## SCART1 Scavenger receptor cysteine-rich domain-containing protein SCART1 in Homo sapiens

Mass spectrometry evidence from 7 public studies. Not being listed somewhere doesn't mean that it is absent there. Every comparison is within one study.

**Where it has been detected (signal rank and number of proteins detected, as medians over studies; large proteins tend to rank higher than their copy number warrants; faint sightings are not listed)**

MAST109 cells	#4200 of 8700 (1 study)
KCNR cells	#4500 of 8700 (1 study)
Jurkat cells	#4500 of 7800 (2 studies, 3100 to 5900)
Mast97 cells	#5100 of 8700 (1 study)
SH-SY5Y cells	#5300 of 8700 (1 study)
SK-N-BE(2) cells	#5100 of 7600 (1 study)

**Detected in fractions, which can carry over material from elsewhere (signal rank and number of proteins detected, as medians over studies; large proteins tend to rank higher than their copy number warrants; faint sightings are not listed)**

MDA-MB-231 cells, mitochondria	#410 of 2100 (1 study)
MCF-12F cells, mitochondria	#510 of 2100 (1 study)

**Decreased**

iPSC 201B7 vs parental dermal fibroblasts [human induced pluripotent stem cells 201B7 vs human dermal fibroblasts HDF1388 in culture]: quantified only in Fibroblasts (n=3)
day 17 of differentiation vs day 0 [human induced pluripotent stem cells differentiated into keratinocytes in culture]: 3.5-fold (n=5)